**BEST:GH12586 IP01061p in Drosophila melanogaster**

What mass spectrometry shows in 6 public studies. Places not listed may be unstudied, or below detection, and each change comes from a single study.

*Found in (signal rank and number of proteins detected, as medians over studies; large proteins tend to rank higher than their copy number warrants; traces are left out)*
- whole body; no. 770 of 4300 (2 studies, 480 to 1100)
- flight muscle; no. 1300 of 2200 (1 study)
- head; no. 2200 of 5300 (3 studies, 1200 to 2300)

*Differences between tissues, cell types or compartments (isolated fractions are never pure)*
- jump muscle vs flight muscle [Drosophila melanogaster]: 1.5x higher (n=2)